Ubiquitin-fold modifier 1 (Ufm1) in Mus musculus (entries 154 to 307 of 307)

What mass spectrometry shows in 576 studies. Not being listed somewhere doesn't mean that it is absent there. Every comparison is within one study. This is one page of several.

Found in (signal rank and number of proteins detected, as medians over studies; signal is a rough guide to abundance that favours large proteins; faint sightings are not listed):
• primary myoblasts: rank 1800 of 5000 (2 studies, 870 to 2800)
• muscle: rank 1500 of 3500 (1 study)
• mIMCD-3 cells: rank 1800 of 5100 (2 studies, 920 to 2800)
• osteoclasts: rank 1500 of 3400 (1 study)
• lens: rank 1400 of 3100 (2 studies, 1400 to 1500)
• oocytes: rank 1800 of 4700 (2 studies, 1700 to 1900)
• heart: rank 1700 of 4200 (18 studies, middle half 1200 to 2100)
• tibialis anterior muscle: rank 1400 of 3000 (1 study)
• hippocampal graft (Homo sapiens with Mus musculus): rank 2300 of 7600 (1 study)
• CGR8 cells: rank 2000 of 6000 (1 study)
• γδT17 cells: rank 2100 of 6100 (1 study)
• mixed forebrain culture: rank 1600 of 3300 (1 study)
• neural stem cells: rank 1700 of 4000 (3 studies, 1000 to 1800)
• embryo: rank 2000 of 5400 (2 studies, 1900 to 2000)
• reticulocytes: rank 1400 of 2700 (1 study)
• Th17 cells: rank 1900 of 4600 (2 studies, 1100 to 2600)
• 1-cell embryo: rank 1400 of 2500 (1 study)
• monocytic MDSCs: rank 1200 of 1900 (1 study)
• blood basophils: rank 1700 of 3700 (1 study)
• splenic CD4+ T cells: rank 1200 of 1700 (1 study)
• calvaria: rank 1900 of 4600 (1 study)
• MPC3 cells: rank 1500 of 2500 (1 study)
• small intestine: rank 2400 of 6900 (1 study)
• ileum: rank 2300 of 6100 (1 study)
• aorta: rank 1800 of 3600 (3 studies, 980 to 1900)
• T cells: rank 2400 of 6800 (2 studies, 1400 to 3500)
• cardiac outflow tract: rank 2300 of 6200 (1 study)
• proximal colon: rank 2300 of 5900 (1 study)
• 2-cell embryo: rank 1400 of 2200 (1 study)
• morula: rank 2000 of 4300 (2 studies, 390 to 3600)
• heart left ventricle: rank 2000 of 4200 (3 studies, 1500 to 3100)
• B16-F10 cells: rank 2700 of 7400 (1 study)
• spleen T cells: rank 1800 of 3300 (1 study)
• somites: rank 2700 of 7500 (1 study)
• lung tumor: rank 2400 of 5500 (1 study)
• fetal liver HSPCs: rank 1800 of 3300 (1 study)
• distal colon: rank 2500 of 6000 (1 study)
• dorsal root ganglion: rank 2800 of 7900 (3 studies, 1700 to 3400)
• iKras PDAC cells: rank 2300 of 5100 (1 study)
• sciatic nerve: rank 2600 of 6400 (5 studies, 1200 to 2700)
• thoracic aorta: rank 2900 of 7900 (1 study)
• round spermatids: rank 2500 of 6100 (2 studies, 2000 to 3100)
• cardiomyocytes: rank 2500 of 5800 (2 studies, 2200 to 2700)
• Ba/F3 cells: rank 2300 of 4900 (3 studies, 1300 to 3400)
• heart infarct border zone: rank 1800 of 2900 (1 study)
• AML cells: rank 2500 of 5600 (1 study)
• inhibitory forebrain neurons: rank 2000 of 3800 (1 study)
• MII oocytes: rank 2000 of 3800 (2 studies, 1200 to 2900)
• forebrain: rank 2300 of 4700 (2 studies, 1100 to 3500)
• RAW264.7 cells (Mus musculus with Streptococcus suis): rank 1800 of 2800 (1 study)
• lineage-negative bone marrow cells: rank 2100 of 4000 (1 study)
• cortical cultures: rank 2200 of 4200 (1 study)
• marginal zone B cells: rank 2400 of 4900 (1 study)
• splenic marginal zone B cells: rank 2400 of 4900 (1 study)
• alveolar macrophages: rank 2200 of 4000 (1 study)
• naive CD8+ T cells: rank 2400 of 4700 (2 studies, 2400 to 2500)
• fibroblasts: rank 2800 of 6400 (2 studies, 1900 to 3700)
• spleen B cells: rank 2700 of 5900 (2 studies, 2200 to 3200)
• spermatogonia: rank 2700 of 5900 (2 studies, 2400 to 3100)
• kidney medullary cells: rank 2300 of 4200 (1 study)
• anterior presomitic mesoderm: rank 3100 of 7500 (1 study)
• lung neutrophils: rank 2300 of 4000 (2 studies, 2000 to 2500)
• immortalized macrophages: rank 2600 of 4900 (1 study)
• MH22a cells: rank 2900 of 6300 (1 study)
• cortical cultures (Mus musculus with Human alphaherpesvirus 1): rank 2400 of 4100 (1 study)
• corpus callosum: rank 2600 of 5100 (2 studies, 2200 to 3100)
• spinal cord stem cell cultures: rank 2600 of 4900 (1 study)
• B16 cells: rank 2800 of 5600 (1 study)
• B cells: rank 2600 of 4700 (2 studies, 1700 to 3500)
• paw skin: rank 3200 of 6900 (2 studies, 2800 to 3500)
• naive CD4+ T cells: rank 2100 of 3100 (1 study)
• skin fibroblasts: rank 2800 of 5400 (1 study)
• ventral tegmental area: rank 2200 of 3200 (1 study)
• reprogrammed hepatocytes: rank 2400 of 3800 (1 study)
• thalamus: rank 3700 of 8800 (1 study)
• 8-cell embryo: rank 2500 of 3900 (2 studies, 1200 to 3700)
• prefrontal cortex: rank 3200 of 6200 (3 studies, 2600 to 3800)
• 4-cell embryo: rank 2400 of 3600 (2 studies, 1300 to 3500)
• lymph node T cells: rank 3400 of 7000 (1 study)
• peritoneal mast cells: rank 2900 of 4700 (1 study)
• bone marrow monocytes: rank 2800 of 4200 (1 study)
• gastric epithelial cells: rank 2900 of 4400 (1 study)
• nucleus pulposus: rank 2800 of 4300 (1 study)
• posterior presomitic mesoderm: rank 3800 of 7400 (1 study)
• LLC cells: rank 3300 of 5500 (1 study)
• head: rank 3500 of 5800 (1 study)
• primary neurons: rank 4500 of 9200 (1 study)
• gastruloids: rank 3300 of 5000 (1 study)
• cortical neurons (Mus musculus with West Nile virus): rank 3300 of 4800 (1 study)
• hippocampal neurons: rank 4100 of 7300 (2 studies, 3900 to 4200)
• spinal cord neural stem cells: rank 3500 of 5400 (1 study)
• cortical astrocytes: rank 4100 of 6500 (1 study)
• Th2 cells: rank 4400 of 7100 (1 study)
• embryo head: rank 4700 of 7400 (1 study)

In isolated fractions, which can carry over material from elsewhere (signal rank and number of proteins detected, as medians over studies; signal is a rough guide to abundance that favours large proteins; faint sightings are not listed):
• gonadal white adipocytes, culture medium: rank 240 of 6900 (1 study)
• cortical neuron neurites, neurites: rank 240 of 4500 (1 study)
• stem cells, chromatin: rank 310 of 4300 (1 study)
• fibroblasts, culture medium: rank 290 of 1900 (2 studies, 200 to 370)
• cortical neuron soma, soma: rank 550 of 5800 (1 study)
• brain microvessels, microvascular fragments: rank 720 of 9100 (1 study)
• bone marrow neutrophils, neutrophil extracellular traps (Mus musculus with SFTS virus): rank 540 of 4200 (1 study)
• bone marrow neutrophils, neutrophil extracellular traps: rank 630 of 4600 (1 study)
• frontal cortex, synaptosomes: rank 640 of 3000 (1 study)
• bone marrow, membranes: rank 1200 of 8500 (1 study)
• mesothelial cells, cytosol: rank 880 of 4200 (1 study)
• bone marrow, cytoplasm: rank 1200 of 7300 (1 study)
• mesothelial cells, membranes: rank 1200 of 6000 (1 study)
• iKras PDAC cells, OOPS organic phase: rank 790 of 2800 (1 study)
• embryonic stem cells, nucleus: rank 1300 of 6700 (1 study)
• hippocampus, synaptosomes: rank 1200 of 5000 (1 study)
• astrocytes, culture medium: rank 970 of 3400 (1 study)
• inferior colliculus, synaptosome-enriched P2 fraction: rank 1200 of 4700 (1 study)
• liver, cytoplasm: rank 1800 of 6600 (1 study)
• hippocampus, cytosol: rank 2100 of 7800 (1 study)

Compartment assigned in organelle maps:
• cytosol: RAW264.7 cells
• endoplasmic reticulum and golgi apparatus (UniProt gives nucleus and cytoplasm): E14TG2a cells

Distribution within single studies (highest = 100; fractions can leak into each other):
• skeletal muscle 100, muscle-tendon junction 91, tendon 45
• BV-2 cells 100, cultured microglia 73, microglia 24
• dorsal root ganglion 100, sciatic nerve 59, dorsal spinal cord 55, paw skin 47
• fractions of neural stem cells: cytosol 100, whole 59, nucleus 11
• fractions of 4T1 cells: blebbisomes 100, motile vesicles 82, small extracellular vesicles 66, large extracellular vesicles 56, down to 2800 g pellet 30

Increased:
• trametinib plus nintedanib (3 days) vs untreated — secreted proteins in concentrated culture supernatant of mouse 9091 pancreatic cancer cells — 2.6× (n=3)
• trametinib plus nintedanib (7 days) vs untreated — secreted proteins in concentrated culture supernatant of mouse 9091 pancreatic cancer cells — 2.1× (n=3)
• anti-CD40 + IL-4 (40 h) vs naive — B cells purified from lymph nodes of adult C57BL/6 mice — 2.6× (n=3)
• anti-IgM (40 h) vs naive — B cells purified from lymph nodes of adult C57BL/6 mice — 2.2× (n=3)
• anti-IgM + anti-CD40 + IL-4 (40 h) vs naive — B cells purified from lymph nodes of adult C57BL/6 mice — 2.6× (n=3)
• anti-IgM + IL-4 (40 h) vs naive — B cells purified from lymph nodes of adult C57BL/6 mice — 2.8× (n=3)
• postnatal day 1 vs embryonic day 15.5, wild type — whole lenses of postnatal day 1 C57BL/6J mice vs whole lenses of embryonic day 15.5 C57BL/6J mice — 1.3× (n=3)
• DEN-induced tumor vs nontumor tissue of DEN-treated mice — mitochondria isolated from liver of adult C3H/HeJ mice — 3.9× (n=9)
• Neisseria OMVs (50 µg/mL, 24 h) vs PBS — mouse macrophages in culture — 1.6× (n=3)
• IL-4 vs untreated — cultured primary mouse mast cells — 1.9× (n=4)
• IgE and IL-4 vs untreated — cultured primary mouse mast cells — 1.8× (n=4)
• IgE and IL-33 vs untreated — cultured primary mouse mast cells — 1.8× (n=4)
• IL-4 and IL-33 vs untreated — cultured primary mouse mast cells — 2.7× (n=4)
• IgE, IL-4 and IL-33 vs untreated — cultured primary mouse mast cells — 2.9× (n=4)
• 24 h activation with anti-CD3/CD28 vs resting, young mice — naive CD4+ T cells purified from spleens of mice — 1.6× (n=3)
• valinomycin vs vehicle — mouse NIH-3T3 fibroblasts — 2× (n=3)
• NHWD870 (4 mg/kg, 3 weeks) vs untreated — testis of six-week-old male C57 mice — 1.5× (n=3)
• proximal tubule megalin deletion vs Cre-negative control, before cardiac arrest and CPR — 24 h urine collections from adult LRP2(fl/fl);apoE-Cre mice — 5× (n=2)
• high-fat diet in low responders vs control diet — visceral white adipose tissue of adult male C57BL/6 mice — 1.5× (n=6)

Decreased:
• Myc knockout vs control — splenic follicular B cells from mice, sorted and activated in culture with anti-IgM and IL-4 for 24 h — 1.7× (n=3)
• CD3/CD28 activation for 48 h vs non-stimulated, empty vector — primary CD4+ T cells from mice transduced with an empty vector — 2.1× (n=4)
• TCR restimulation (4 h) vs unstimulated — cytotoxic CD8+ T cells (CTL) generated in culture from P14 TCR-transgenic mouse lymphocytes — 4.5× (n=3)
• 24 h 2D culture of primary hepatocytes vs whole liver — primary hepatocytes isolated from liver of adult male C57BL/6NTac mice and 2D-cultured vs liver of adult male C57BL/6NTac mice — 2.6× (n=8)
• early diplotene vs late pachytene spermatocytes — sorted male germ cells from mouse testis — 1.8× (n=3)

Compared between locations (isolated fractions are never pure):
• brain capillary fraction vs whole brain lysate — Mus musculus — 3.3× lower (n=4)
• dorsal spinal cord vs dorsal root ganglia — Mus musculus — 1.8× lower (n=6)
• kidney vs liver, ZT10 — Mus musculus nuclear extract — 2.7× lower (n=3)
• liver vs brain — Mus musculus — 1.5× higher (n=2)
• nucleus vs whole cell input — mouse neural stem cells — 4.9× lower (n=4)
• nucleus vs cytosol — mouse neural stem cells — 8.4× lower (n=4)
• sorted mast cells vs total peritoneal exudate cells — Mus musculus — 4.9× lower (n=6)
• tendon vs central muscle — soleus muscle of mice, dissected into parts — 2.1× lower (n=4)
• tendon vs muscle-tendon junction — soleus muscle of mice, dissected into parts — 2.2× lower (n=4)